# Heparin-bound fraction compared with whole guanidine extract of human thoracic aortic aneurysm tissue [1-265 of 530]

Aneurysmal thoracic aorta from surgical patients was extracted in guanidine hydrochloride and passed over an anion exchange resin. The unbound material was then captured on heparin Sepharose, and this heparin-bound fraction was compared with the unfractionated extract from the same patients. Heparin binds clusters of basic residues, so the step favours chemokines, proteases, protease inhibitors and other secreted regulators that interact with matrix glycosaminoglycans.

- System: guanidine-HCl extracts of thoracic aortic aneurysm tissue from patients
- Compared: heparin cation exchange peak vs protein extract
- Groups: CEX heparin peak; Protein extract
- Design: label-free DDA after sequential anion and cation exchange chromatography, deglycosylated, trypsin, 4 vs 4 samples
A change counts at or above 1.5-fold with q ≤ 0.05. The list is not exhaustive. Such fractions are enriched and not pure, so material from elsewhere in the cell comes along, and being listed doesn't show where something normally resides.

Of 1813 proteins compared, 266 were higher and 264 lower in “CEX heparin peak” than in “Protein extract”.

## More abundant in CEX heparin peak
DAB2 (Disabled homolog 2): 57×, 3/3 agree; EIF1 (Eukaryotic translation initiation factor 1): 47×, 4/4 agree; MESD (LRP chaperone MESD): 41×, 4/4 agree; CFHR5 (Complement factor H-related protein 5): 35×, 4/4 agree; CCL14 (C-C motif chemokine 14): 34×, 4/4 agree; MANF (Mesencephalic astrocyte-derived neurotrophic factor): 32×, 4/4 agree; F11 (Coagulation factor XI): 31×, 4/4 agree; YTHDF3 (YTH domain-containing family protein 3): 31×, 3/3 agree; GTF2I (General transcription factor II-I): 30×, 2/2 agree; RNASE6 (Ribonuclease K6): 30×, 3/3 agree; NAA50 (N-alpha-acetyltransferase 50): 30×, 3/3 agree; MINPP1 (Multiple inositol polyphosphate phosphatase 1): 29×, 3/3 agree; DLG3 (Disks large homolog 3): 29×, 2/2 agree; CILP (Cartilage intermediate layer protein 1): 29×, 2/2 agree; NUDT3 (Diphosphoinositol polyphosphate phosphohydrolase 1): 28×, 4/4 agree; PPBP (Platelet basic protein): 27×, 4/4 agree; RDX (Radixin): 25×, 4/4 agree; PLEK (Pleckstrin): 25×, 3/3 agree; DENR (Density-regulated protein): 25×, 4/4 agree; ACYP1 (Acylphosphatase-1): 25×, 4/4 agree.
CNPY3 (Protein canopy homolog 3): 25×, 3/3 agree; SERPINA10 (Protein Z-dependent protease inhibitor): 24×, 4/4 agree; ELANE (Neutrophil elastase): 23×, 4/4 agree; CHMP1A (Charged multivesicular body protein 1a): 22×, 4/4 agree; FKBP3 (Peptidyl-prolyl cis-trans isomerase FKBP3): 22×, 4/4 agree; PRG4 (Proteoglycan 4): 21×, 3/3 agree; POGLUT1 (Protein O-glucosyltransferase 1): 20×, 2/2 agree; CHMP1B (Charged multivesicular body protein 1b): 20×, 4/4 agree; TIMP2 (Metalloproteinase inhibitor 2): 19×, 4/4 agree; C4BPB (C4b-binding protein beta chain): 19×, 3/3 agree; MVB12A (Multivesicular body subunit 12A): 19×, 3/3 agree; CFD (Complement factor D): 19×, 4/4 agree; CACYBP (Calcyclin-binding protein): 18×, 4/4 agree; TCERG1 (Transcription elongation regulator 1): 18×, 4/4 agree; LTF (Lactotransferrin): 18×, 4/4 agree; EZR (Ezrin): 18×, 4/4 agree; DTD1 (D-aminoacyl-tRNA deacylase 1): 18×, 4/4 agree; ECM1 (Extracellular matrix protein 1): 18×, 4/4 agree; AFDN (Afadin): 18×, 4/4 agree; IGFBP6 (Insulin-like growth factor-binding protein 6): 18×, 4/4 agree.
DNAJC8 (DnaJ homolog subfamily C member 8): 17×, 3/3 agree; RARRES2 (Retinoic acid receptor responder protein 2): 17×, 4/4 agree; TCEA1 (Transcription elongation factor A protein 1): 17×, 4/4 agree; THBS4 (Thrombospondin-4): 17×, 4/4 agree; SFRP4 (Secreted frizzled-related protein 4): 16×, 4/4 agree; DNAJC3 (DnaJ homolog subfamily C member 3): 16×, 3/3 agree; SBDS (Ribosome maturation protein SBDS): 16×, 4/4 agree; CCN3 (CCN family member 3): 16×, 4/4 agree; PPIB (Peptidyl-prolyl cis-trans isomerase B): 16×, 4/4 agree; TIMP1 (Metalloproteinase inhibitor 1): 16×, 4/4 agree; RNASE1 (Ribonuclease pancreatic): 16×, 4/4 agree; IGFBP7 (Insulin-like growth factor-binding protein 7): 16×, 4/4 agree; PCOLCE (Procollagen C-endopeptidase enhancer 1): 15×, 4/4 agree; PEBP4 (Phosphatidylethanolamine-binding protein 4): 15×, 2/2 agree; SERPINA5 (Plasma serine protease inhibitor): 15×, 4/4 agree; MAP1LC3B/MAP1LC3B2 (Microtubule-associated protein 1 light chain 3 beta): 15×, 4/4 agree; SF3A1 (Splicing factor 3A subunit 1): 14×, 4/4 agree; PAPPA (Pappalysin-1): 14×, 3/3 agree; RAB5A (Ras-related protein Rab-5A): 14×, 4/4 agree; IGFBP3 (Insulin-like growth factor-binding protein 3): 13×, 4/4 agree.
NDUFA8 (NADH dehydrogenase [ubiquinone] 1 alpha subcomplex subunit 8): 13×, 4/4 agree; APOH (Beta-2-glycoprotein 1): 13×, 4/4 agree; SCUBE1 (Signal peptide, CUB and EGF-like domain-containing protein 1): 13×, 3/3 agree; HIVEP3 (Transcription factor HIVEP3): 13×, 4/4 agree; ARHGEF7 (Rho guanine nucleotide exchange factor 7): 13×, 3/3 agree; MSN (Moesin): 12×, 4/4 agree; THYN1 (Thymocyte nuclear protein 1): 12×, 4/4 agree; CCDC80 (Coiled-coil domain-containing protein 80): 12×, 4/4 agree; DLG1 (Disks large homolog 1): 12×, 4/4 agree; THUMPD1 (THUMP domain-containing protein 1): 12×, 4/4 agree; RTCA (RNA 3'-terminal phosphate cyclase): 12×, 4/4 agree; EGLN1 (Egl nine homolog 1): 12×, 2/2 agree; PTBP1 (Polypyrimidine tract-binding protein 1): 12×, 4/4 agree; EIF2AK2 (Interferon-induced, double-stranded RNA-activated protein kinase): 11×, 4/4 agree; UPF3B (Regulator of nonsense transcripts 3B): 11×, 2/2 agree; ERC1 (ELKS/Rab6-interacting/CAST family member 1): 11×, 4/4 agree; LMNA (Prelamin-A/C): 11×, 4/4 agree; STAU1 (Double-stranded RNA-binding protein Staufen homolog 1): 11×, 3/3 agree; MST1 (Hepatocyte growth factor-like protein): 11×, 4/4 agree; PIK3R1 (Phosphatidylinositol 3-kinase regulatory subunit alpha): 11×, 4/4 agree.
CHMP2A (Charged multivesicular body protein 2a): 11×, 4/4 agree; COL3A1 (Collagen alpha-1(III) chain): 10×, 3/3 agree; MTDH (Protein LYRIC): 10×, 4/4 agree; DNAJB1 (DnaJ homolog subfamily B member 1): 10×, 4/4 agree; CHMP2B/CORO2A (Charged multivesicular body protein 2b): 10×, 2/2 agree; SNU13 (NHP2-like protein 1): 10×, 4/4 agree; GLG1 (Golgi apparatus protein 1): 10×, 4/4 agree; PLPBP (Pyridoxal phosphate homeostasis protein): 9.9×, 4/4 agree; TNXB (Tenascin-X): 9.7×, 4/4 agree; GIT2 (ARF GTPase-activating protein GIT2): 9.6×, 2/2 agree; CFH (Complement factor H): 9.6×, 4/4 agree; HNRNPAB (Heterogeneous nuclear ribonucleoprotein A/B): 9.5×, 4/4 agree; ADAMTSL3 (ADAMTS-like protein 3): 9.4×, 4/4 agree; ADAMTSL4 (ADAMTS-like protein 4): 9.4×, 2/2 agree; HGF (Hepatocyte growth factor): 9.1×, 3/3 agree; ADA2 (Adenosine deaminase 2): 9×, 3/3 agree; DLGAP4 (Disks large-associated protein 4): 8.9×, 4/4 agree; MCTS1/MCTS2 (Malignant T-cell-amplified sequence 1): 8.8×, 4/4 agree; GRN (Progranulin): 8.7×, 3/3 agree; EPN2 (Epsin-2): 8.5×, 2/2 agree.
NFKB1 (Nuclear factor NF-kappa-B p105 subunit): 8.4×, 4/4 agree; SERPINE1 (Plasminogen activator inhibitor 1): 8.1×, 3/3 agree; PICALM (Phosphatidylinositol-binding clathrin assembly protein): 8×, 4/4 agree; ROCK1 (Rho-associated protein kinase 1): 8×, 3/3 agree; PPP1R12B (Protein phosphatase 1 regulatory subunit 12B): 8×, 4/4 agree.

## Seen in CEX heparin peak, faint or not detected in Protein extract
PTBP2 (Polypyrimidine tract-binding protein 2): 4/4 replicates; COL21A1 (Collagen alpha-1(XXI) chain): 4/4 replicates; TP53I3 (Quinone oxidoreductase PIG3): 4/4 replicates; ROBO1 (Roundabout homolog 1): 4/4 replicates; NUB1 (NEDD8 ultimate buster 1): 4/4 replicates; NHERF2 (Na(+)/H(+) exchange regulatory cofactor NHE-RF2): 4/4 replicates; IGFBPL1 (Insulin-like growth factor-binding protein-like 1): 4/4 replicates; YTHDF2 (YTH domain-containing family protein 2): 4/4 replicates; GABARAP (Gamma-aminobutyric acid receptor-associated protein): 4/4 replicates; MRRF (Ribosome-recycling factor, mitochondrial): 4/4 replicates; PTBP3 (Polypyrimidine tract-binding protein 3): 4/4 replicates; TMEM30A (Cell cycle control protein 50A): 4/4 replicates; GFRA1 (GDNF family receptor alpha-1): 4/4 replicates; OTUD6B (Deubiquitinase OTUD6B): 4/4 replicates.

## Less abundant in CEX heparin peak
DPT (Dermatopontin): 250×, 4/4 agree; TPM1 (Tropomyosin alpha-1 chain): 190×, 3/3 agree; GC (Vitamin D-binding protein): 160×, 3/3 agree; TPM4 (Tropomyosin alpha-4 chain): 160×, 2/2 agree; AZGP1 (Zinc-alpha-2-glycoprotein): 96×, 2/2 agree; CDH13 (Cadherin-13): 79×, 3/3 agree; DCTN2 (Dynactin subunit 2): 54×, 3/3 agree; ARPC5L (Actin-related protein 2/3 complex subunit 5-like protein): 47×, 2/2 agree; UBE2V1 (Ubiquitin-conjugating enzyme E2 variant 1): 45×, 4/4 agree; PLIN3 (Perilipin-3): 41×, 3/3 agree; SNX12 (Sorting nexin-12): 36×, 2/2 agree; EEF1D (Elongation factor 1-delta): 35×, 2/2 agree; P4HB (Protein disulfide-isomerase): 32×, 4/4 agree; SOD1 (Superoxide dismutase [Cu-Zn]): 29×, 4/4 agree; AHSG (Alpha-2-HS-glycoprotein): 28×, 4/4 agree; APOA1 (Apolipoprotein A-I): 27×, 4/4 agree; SPARCL1 (SPARC-like protein 1): 27×, 4/4 agree; DES (Desmin): 27×, 2/2 agree; HSPD1 (60 kDa heat shock protein, mitochondrial): 26×, 4/4 agree; TPT1 (Translationally-controlled tumor protein): 25×, 4/4 agree; ASAH1 (Acid ceramidase): 25×, 3/3 agree; ORM2 (Alpha-1-acid glycoprotein 2): 22×, 2/2 agree.
SNX3 (Sorting nexin-3): 22×, 3/3 agree; FUBP1 (Far upstream element-binding protein 1): 22×, 2/2 agree; B2M (Beta-2-microglobulin): 22×, 4/4 agree; KHSRP (Far upstream element-binding protein 2): 22×, 4/4 agree; AAMDC (Mth938 domain-containing protein): 20×, 2/2 agree; TAGLN (Transgelin): 19×, 4/4 agree; AFM (Afamin): 19×, 2/2 agree; GYG1 (Glycogenin-1): 19×, 4/4 agree; FTH1 (Ferritin heavy chain): 18×, 4/4 agree; NAPA (Alpha-soluble NSF attachment protein): 18×, 3/3 agree; CALU (Calumenin): 18×, 2/2 agree; VCAN (Versican core protein): 17×, 4/4 agree; DBNL (Drebrin-like protein): 17×, 3/3 agree; PRDX5 (Peroxiredoxin-5, mitochondrial): 16×, 4/4 agree; VIM (Vimentin): 16×, 4/4 agree; DDT/DDTL (D-dopachrome decarboxylase): 16×, 4/4 agree; FKBP10 (Peptidyl-prolyl cis-trans isomerase FKBP10): 16×, 4/4 agree; UCHL1 (Ubiquitin carboxyl-terminal hydrolase isozyme L1): 15×, 4/4 agree; GRB2 (Growth factor receptor-bound protein 2): 13×, 4/4 agree; TAGLN2 (Transgelin-2): 13×, 4/4 agree; KRT8 (Keratin, type II cytoskeletal 8): 13×, 3/3 agree; DCN (Decorin): 13×, 4/4 agree.
NCL (Nucleolin): 12×, 4/4 agree; TF (Serotransferrin): 12×, 4/4 agree; ACAN (Aggrecan core protein): 12×, 4/4 agree; LCP1 (Plastin-2): 12×, 3/3 agree; APOA4 (Apolipoprotein A-IV): 12×, 3/3 agree; CLEC11A (C-type lectin domain family 11 member A): 12×, 3/3 agree; CD59 (CD59 glycoprotein): 11×, 4/4 agree; LTBP4 (Latent-transforming growth factor beta-binding protein 4): 11×, 4/4 agree; TTR (Transthyretin): 11×, 4/4 agree; HSPB7 (Heat shock protein beta-7): 11×, 4/4 agree; NEXN (Nexilin): 11×, 4/4 agree; CKB (Creatine kinase B-type): 10×, 4/4 agree; HMGB1/HMGB1P1 (High mobility group protein B1): 10×, 4/4 agree; UBE2N/UBE2NL (Ubiquitin-conjugating enzyme E2 N): 10×, 4/4 agree; DBN1 (Drebrin): 10×, 4/4 agree; ERP44 (Endoplasmic reticulum resident protein 44): 9.8×, 4/4 agree; ARPC5 (Actin-related protein 2/3 complex subunit 5): 9.7×, 4/4 agree; CAPNS1 (Calpain small subunit 1): 9.6×, 3/3 agree; FILIP1L (Filamin A-interacting protein 1-like): 9.3×, 4/4 agree; PDIA6 (Protein disulfide-isomerase A6): 9.3×, 4/4 agree; ALB (Albumin): 9×, 4/4 agree; ENOPH1 (Enolase-phosphatase E1): 8.7×, 4/4 agree.
CACNA2D1 (Voltage-dependent calcium channel subunit alpha-2/delta-1): 8.4×, 4/4 agree; MYL12B/MYL12A (Myosin regulatory light chain 12B): 8.4×, 4/4 agree; VBP1 (Prefoldin subunit 3): 8×, 2/2 agree; CAPG (Macrophage-capping protein): 7.8×, 4/4 agree; FTL (Ferritin light chain): 7.6×, 4/4 agree; PARK7 (Parkinson disease protein 7): 7.5×, 4/4 agree; PFN1 (Profilin-1): 7.4×, 4/4 agree; CAV1 (Caveolin-1): 7.4×, 4/4 agree; ADGRE5 (Adhesion G protein-coupled receptor E5): 7.2×, 3/3 agree; FABP4 (Fatty acid-binding protein, adipocyte): 7.2×, 4/4 agree; COTL1 (Coactosin-like protein): 7.1×, 4/4 agree; PGRMC1 (Membrane-associated progesterone receptor component 1): 6.9×, 3/3 agree; BAG2 (BAG family molecular chaperone regulator 2): 6.7×, 3/3 agree; EIF5A/EIF5A2/EIF5AL1 (Eukaryotic translation initiation factor 5A-1): 6.6×, 4/4 agree; PSME2 (Proteasome activator complex subunit 2): 6.5×, 3/3 agree; FABP5 (Fatty acid-binding protein 5): 6.5×, 2/2 agree; ERO1A (ERO1-like protein alpha): 6.4×, 4/4 agree; MYL9 (Myosin regulatory light polypeptide 9): 6.4×, 4/4 agree; HSPA5 (Endoplasmic reticulum chaperone BiP): 6.2×, 4/4 agree; SNX1 (Sorting nexin-1): 6.2×, 4/4 agree; GLOD4 (Glyoxalase domain-containing protein 4): 6.1×, 4/4 agree; SSBP1 (Single-stranded DNA-binding protein, mitochondrial): 6×, 3/3 agree.
PSMD9 (26S proteasome non-ATPase regulatory subunit 9): 5.9×, 4/4 agree; GMPPB (Mannose-1-phosphate guanylyltransferase catalytic subunit beta): 5.9×, 3/3 agree; PSME1 (Proteasome activator complex subunit 1): 5.9×, 4/4 agree; DUSP3 (Dual specificity protein phosphatase 3): 5.8×, 4/4 agree; GSTM2 (Glutathione S-transferase Mu 2): 5.8×, 4/4 agree; SRSF7 (Serine/arginine-rich splicing factor 7): 5.8×, 3/3 agree; CTTN (Src substrate cortactin): 5.6×, 4/4 agree; ACAT1 (Acetyl-CoA acetyltransferase, mitochondrial): 5.6×, 4/4 agree; NGRN (Neugrin): 5.5×, 3/3 agree; KNG1 (Kininogen-1): 5.5×, 4/4 agree; PPM1A (Protein phosphatase 1A): 5.5×, 4/4 agree; SLC4A1 (Band 3 anion transport protein): 5.5×, 3/3 agree; TXNDC5 (Thioredoxin domain-containing protein 5): 5.4×, 4/4 agree; GET3 (ATPase GET3): 5.4×, 3/3 agree; BLVRB (Flavin reductase (NADPH)): 5.3×, 4/4 agree; LUM (Lumican): 5.2×, 4/4 agree.

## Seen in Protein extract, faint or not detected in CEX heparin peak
TPM3 (Tropomyosin alpha-3 chain): 4/4 replicates; SH3BGRL (Adapter SH3BGRL): 4/4 replicates; RBP4 (Retinol-binding protein 4): 4/4 replicates; CALM3/CALM2/CALM1 (Calmodulin-3): 4/4 replicates; TPD52L2 (Tumor protein D54): 4/4 replicates; HSPE1 (10 kDa heat shock protein, mitochondrial): 4/4 replicates; FAM114A1 (Protein NOXP20): 4/4 replicates; CRK (Adapter molecule crk): 4/4 replicates; SH3BGRL3 (SH3 domain-binding glutamic acid-rich-like protein 3): 4/4 replicates; EEF1B2 (Elongation factor 1-beta): 4/4 replicates.
PRKCSH (Glucosidase 2 subunit beta): 4/4 replicates; ANP32A (Acidic leucine-rich nuclear phosphoprotein 32 family member A): 4/4 replicates; RCN1 (Reticulocalbin-1): 4/4 replicates; NSFL1C (NSFL1 cofactor p47): 4/4 replicates; TPM2 (Tropomyosin beta chain): 4/4 replicates; KGD4 (Alpha-ketoglutarate dehydrogenase component 4): 4/4 replicates; YAP1 (Transcriptional coactivator YAP1): 4/4 replicates; TMOD3 (Tropomodulin-3): 4/4 replicates; ANP32B (Acidic leucine-rich nuclear phosphoprotein 32 family member B): 4/4 replicates; OSTF1 (Osteoclast-stimulating factor 1): 4/4 replicates.
NPC2 (NPC intracellular cholesterol transporter 2): 4/4 replicates; DEK (Protein DEK): 4/4 replicates; CFHR2 (Complement factor H-related protein 2): 4/4 replicates; SRSF5/SRSF4/SRSF6 (Serine/arginine-rich splicing factor 5): 4/4 replicates; GORASP2 (Golgi reassembly-stacking protein 2): 4/4 replicates; ATP5F1D (ATP synthase F(1) complex subunit delta, mitochondrial): 4/4 replicates; RAP1GDS1 (Rap1 GTPase-GDP dissociation stimulator 1): 4/4 replicates; UQCRB (Cytochrome b-c1 complex subunit 7): 4/4 replicates; NAPG (Gamma-soluble NSF attachment protein): 4/4 replicates; COPE (Coatomer subunit epsilon): 4/4 replicates.
SCP2 (Sterol carrier protein 2): 4/4 replicates; PDCD4 (Programmed cell death protein 4): 4/4 replicates; EPS15L1 (Epidermal growth factor receptor substrate 15-like 1): 4/4 replicates; RAD23A (UV excision repair protein RAD23 homolog A): 4/4 replicates; NCALD/HPCAL1/HPCA (Neurocalcin-delta): 4/4 replicates; PPA2 (Inorganic pyrophosphatase 2, mitochondrial): 4/4 replicates; DKK3 (Dickkopf-related protein 3): 4/4 replicates; UBQLN1 (Ubiquilin-1): 4/4 replicates; FUBP3 (Far upstream element-binding protein 3): 4/4 replicates; CTSC (Dipeptidyl peptidase 1): 4/4 replicates.
FKBP7 (Peptidyl-prolyl cis-trans isomerase FKBP7): 4/4 replicates; PIR (Pirin): 4/4 replicates.

Proteins higher in the heparin fraction include classic heparin binders: the chemokines CCL14 and platelet basic protein, coagulation factor XI, antithrombin, protein Z-dependent protease inhibitor, neutrophil elastase, ribonuclease K6 and IGFBP2. Lower are acidic cytoskeletal proteins such as the tropomyosins and plasma proteins such as vitamin D-binding protein, fetuin-A and apolipoprotein A-I. Dermatopontin and other proteins retained by the earlier anion exchange step are also depleted, because only that step's flow-through reached the heparin column.